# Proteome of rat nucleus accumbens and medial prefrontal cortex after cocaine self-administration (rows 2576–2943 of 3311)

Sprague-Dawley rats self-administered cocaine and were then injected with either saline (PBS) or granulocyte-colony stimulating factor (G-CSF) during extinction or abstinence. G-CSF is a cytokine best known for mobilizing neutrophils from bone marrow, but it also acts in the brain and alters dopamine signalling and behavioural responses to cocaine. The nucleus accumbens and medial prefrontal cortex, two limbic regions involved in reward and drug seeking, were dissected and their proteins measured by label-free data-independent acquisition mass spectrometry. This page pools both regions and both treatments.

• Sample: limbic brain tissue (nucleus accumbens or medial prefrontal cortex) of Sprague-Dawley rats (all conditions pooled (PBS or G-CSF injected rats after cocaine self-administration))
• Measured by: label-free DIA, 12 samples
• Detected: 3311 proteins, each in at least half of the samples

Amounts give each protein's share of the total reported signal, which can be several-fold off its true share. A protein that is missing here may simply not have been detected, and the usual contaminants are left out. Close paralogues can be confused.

rank	gene	share (ppm)
2576	Ube4a	9.9
2577	Bsdc1	9.9
2578	Micu3	9.9
2579	Tbc1d13	9.9
2580	Fmnl2	9.9
2581	Ctnnbl1	9.8
2582	Gabra3	9.8
2583	Thsd7a	9.8
2584	Usp47	9.8
2585	Gamt	9.8
2586	Akap10	9.8
2587	Dmwd	9.7
2588	Mtss1l	9.7
2589	Zfr	9.7
2590	Srp54	9.7
2591	Fam91a1	9.7
2592	Sh3glb1	9.6
2593	Pabpn1	9.6
2594	Trappc6b	9.6
2595	Gatm	9.6
2596	Chn1	9.6
2597	Acap2	9.6
2598	Slc25a24	9.6
2599	Stk11	9.5
2600	Stat1	9.5
2601	Ttc7b	9.5
2602	Spire1	9.5
2603	Olfm2	9.5
2604	Col4a2	9.4
2605	Brox	9.4
2606	Thtpa	9.4
2607	Taok1	9.4
2608	Rusf1	9.4
2609	Ccdc136	9.4
2610	Atg5	9.3
2611	Camsap3	9.3
2612	Atxn2l	9.3
2613	Dnajc13	9.3
2614	Mogs	9.3
2615	Hcn1	9.3
2616	Plxnb1	9.3
2617	Kpna6	9.3
2618	Cntfr	9.3
2619	Mvb12b	9.2
2620	Smyd5	9.2
2621	Impdh2	9.2
2622	Coq7	9.2
2623	Nid1	9.2
2624	Niban2	9.1
2625	Abcb7	9.1
2626	Lzts1	9.1
2627	Abhd10	9.1
2628	Hmgcl	9.1
2629	Kidins220	9
2630	Plcb3	9
2631	Mms19	9
2632	Cryz	9
2633	Uap1	8.9
2634	Asphd2	8.9
2635	Rftn2	8.9
2636	Myo1b	8.9
2637	Rab39a	8.8
2638	Mprip	8.8
2639	Ube3c	8.8
2640	Cyth2	8.8
2641	Cpm	8.8
2642	Vps35l	8.8
2643	Ddt	8.8
2644	Ric8a	8.8
2645	Ca4	8.8
2646	Slc25a31	8.7
2647	Lsm12	8.7
2648	Cirbp	8.7
2649	Ralgapb	8.7
2650	Clvs1	8.7
2651	Abhd17b	8.7
2652	Dcx	8.6
2653	Ranbp9	8.6
2654	Dhtkd1	8.6
2655	Hdhd3	8.6
2656	Adam11	8.6
2657	Ssrp1	8.5
2658	Neo1	8.5
2659	Tm9sf2	8.5
2660	Th	8.5
2661	Sorcs2	8.5
2662	Trappc8	8.5
2663	Rbbp9	8.5
2664	Nrbp2	8.4
2665	Adprh	8.4
2666	Armc6	8.4
2667	Slc4a8	8.4
2668	Sqstm1	8.4
2669	Itsn2	8.3
2670	Sssca1	8.3
2671	Cd151	8.3
2672	Sec23b	8.3
2673	Ehd2	8.3
2674	Adcy2	8.3
2675	Gga1	8.3
2676	Chd4	8.3
2677	Sf3a2	8.3
2678	Rragc	8.2
2679	Gbe1	8.2
2680	Fech	8.2
2681	Flad1	8.2
2682	Atad2	8.2
2683	Bckdha	8.2
2684	Rnf141	8.2
2685	Ahsg	8.2
2686	Vps18	8.1
2687	Cetn2	8.1
2688	Itgav	8.1
2689	Chkb	8.1
2690	Fam169a	8.1
2691	Specc1	8.1
2692	Srp9	8.1
2693	Sema4a	8.1
2694	Ano10	8
2695	Hectd3	8
2696	Rdx	8
2697	Sez6l	8
2698	Aspscr1	8
2699	Myo1c	8
2700	Tmed2	7.9
2701	Sestd1	7.9
2702	Snu13	7.9
2703	Luc7l2	7.9
2704	Fsd1l	7.9
2705	Rgs14	7.9
2706	Pecr	7.9
2707	Mtarc2	7.8
2708	Eif4e	7.8
2709	Nudt9	7.8
2710	Vps33a	7.8
2711	Dnajb4	7.8
2712	Slc4a7	7.8
2713	Afg1l	7.7
2714	Mllt11	7.7
2715	Mmab	7.7
2716	Spg7	7.7
2717	Mrpl1	7.7
2718	Aacs	7.6
2719	Zer1	7.6
2720	Tm9sf3	7.6
2721	Scn8a	7.6
2722	Ddx46	7.6
2723	Rlbp1	7.6
2724	Tp53i11	7.6
2725	Rbp1	7.6
2726	Adprhl2	7.6
2727	Gtf2i	7.5
2728	Hspa13	7.5
2729	Kcnd2	7.5
2730	Fyn	7.5
2731	Aplp2	7.4
2732	Mtmr7	7.4
2733	Adgrg1	7.4
2734	Ephb2	7.4
2735	Rab11fip2	7.4
2736	Mical3	7.4
2737	Prxl2b	7.4
2738	RGD1308601	7.4
2739	Carmil2	7.4
2740	Rin1	7.4
2741	Apba1	7.4
2742	Tial1	7.3
2743	Inf2	7.3
2744	Tkfc	7.3
2745	Fbxo3	7.3
2746	Hexb	7.3
2747	Commd2	7.3
2748	Hp	7.3
2749	Amer2	7.2
2750	Enpp5	7.2
2751	Rabgef1	7.2
2752	Ufsp2	7.2
2753	Robo2	7.2
2754	Prickle2	7.2
2755	LOC100362814	7.1
2756	Inpp5a	7.1
2757	Rras2	7.1
2758	Tmem163	7.1
2759	Skiv2l	7.1
2760	Pnpla6	7.1
2761	Ppp2r2c	7
2762	Naa25	7
2763	Agap1	7
2764	Ufl1	7
2765	Wdr11	7
2766	Magoh	6.9
2767	Vps4b	6.9
2768	Fundc1	6.9
2769	Golph3	6.9
2770	Calcoco1	6.9
2771	Cops7b	6.9
2772	Uqcc1	6.9
2773	Cox15	6.9
2774	Sqor	6.8
2775	Tmx3	6.8
2776	Xkr4	6.8
2777	Rit2	6.8
2778	Rnmt	6.8
2779	Scpep1	6.8
2780	Fmn2	6.8
2781	Fam98a	6.7
2782	Ccm2	6.7
2783	Ufd1	6.7
2784	Cep170	6.7
2785	Arhgap5	6.7
2786	Abhd3	6.7
2787	Akap7	6.6
2788	Brinp1	6.6
2789	Nt5c2	6.6
2790	Kcmf1	6.6
2791	P08932	6.6
2792	Vip	6.6
2793	Oplah	6.6
2794	Pon2	6.5
2795	Dgkg	6.5
2796	Skic8	6.5
2797	Zyg11b	6.5
2798	Rnf214	6.4
2799	Cpne9	6.4
2800	Map4	6.4
2801	Prr36	6.4
2802	Ptrh2	6.4
2803	Rcn1	6.4
2804	Sart3	6.4
2805	Rdh11	6.3
2806	Dgke	6.3
2807	Fam131b	6.3
2808	Tiam1	6.3
2809	Ampd3	6.3
2810	Atat1	6.3
2811	Traf3	6.3
2812	Trim32	6.2
2813	Nek7	6.2
2814	Cdh11	6.2
2815	Smpdl3b	6.2
2816	Ppp2r5a	6.2
2817	Dtnb	6.2
2818	Arhgap39	6.2
2819	Sdk2	6.2
2820	Bcam	6.2
2821	Scg3	6.1
2822	Cdh10	6.1
2823	Nlgn1	6.1
2824	Coq3	6.1
2825	Tbcel	6.1
2826	Ak2	6
2827	Tjp2	6
2828	Dhrs7b	6
2829	Tubg1	6
2830	Mark4	6
2831	Esyt2	6
2832	Pitpnm3	6
2833	Mtmr6	6
2834	Commd9	6
2835	Nsdhl	6
2836	Ubxn1	6
2837	Nup155	6
2838	Usp4	5.9
2839	Abcf2	5.9
2840	Tm9sf4	5.9
2841	Hdhd5	5.9
2842	Rims3	5.9
2843	Ppp1r14a	5.9
2844	Myg1	5.8
2845	Zc2hc1a	5.8
2846	Ythdf1	5.8
2847	Ccdc47	5.8
2848	Tcerg1	5.8
2849	Atg4b	5.8
2850	Fam241b	5.8
2851	Agpat3	5.7
2852	Nudt16	5.7
2853	Jagn1	5.7
2854	Nudcd2	5.7
2855	Lpcat1	5.7
2856	Clic1	5.7
2857	Eps8	5.6
2858	Ildr2	5.6
2859	Aifm3	5.6
2860	Crbn	5.6
2861	Raph1	5.6
2862	Kifap3	5.6
2863	Rasal2	5.6
2864	Appl2	5.6
2865	Rsu1	5.5
2866	Ubqln1	5.5
2867	Slc25a20	5.5
2868	Atp2c1	5.5
2869	Dgkd	5.5
2870	Msn	5.5
2871	Sgpl1	5.5
2872	Slc9a1	5.4
2873	Hectd1	5.4
2874	Acin1	5.4
2875	Mrpl49	5.4
2876	Ston2	5.4
2877	Hsd17b11	5.4
2878	Tbcc	5.4
2879	Supt5h	5.4
2880	Agtpbp1	5.4
2881	Lztfl1	5.4
2882	Tab1	5.3
2883	Mvk	5.3
2884	Hsd11b1	5.3
2885	Mvd	5.2
2886	Rasgef1a	5.2
2887	Sirt3	5.2
2888	Eif3h	5.2
2889	Osbpl6	5.2
2890	Ankrd28	5.2
2891	Pithd1	5.2
2892	Snrpf	5.2
2893	Rwdd1	5.2
2894	Mrpl10	5.2
2895	Kazn	5.2
2896	Sf3b2	5.2
2897	Usp24	5.1
2898	Hypk	5.1
2899	Tsnax	5.1
2900	Aldh1a1	5.1
2901	Fxr2	5.1
2902	Stard10	5.1
2903	Rps6ka5	5
2904	Luzp1	5
2905	Evl	5
2906	Mpc1	5
2907	Nrbp1	5
2908	Calu	5
2909	Clvs2	5
2910	Cntn4	4.9
2911	Arfgef1	4.9
2912	Rpl22l1	4.9
2913	Gpc6	4.9
2914	Dmd	4.9
2915	Kpna1	4.9
2916	Ripor1	4.8
2917	Hspbp1	4.8
2918	Tfcp2	4.8
2919	Pgbd5	4.8
2920	G3bp1	4.8
2921	Cpt2	4.8
2922	Cacna1a	4.8
2923	Prpf40a	4.7
2924	Cpox	4.7
2925	Zzef1	4.7
2926	Sugp2	4.7
2927	Usp39	4.7
2928	Lactb	4.7
2929	Ubxn4	4.7
2930	Rcc1	4.7
2931	Clint1	4.7
2932	Bub3	4.7
2933	Snapin	4.7
2934	Golga2	4.6
2935	Cspg4	4.6
2936	Bpgm	4.6
2937	Prkg2	4.6
2938	Mrps27	4.6
2939	Fmr1	4.6
2940	Dock9	4.5
2941	Mindy2	4.5
2942	Ttll12	4.5
2943	Trip12	4.5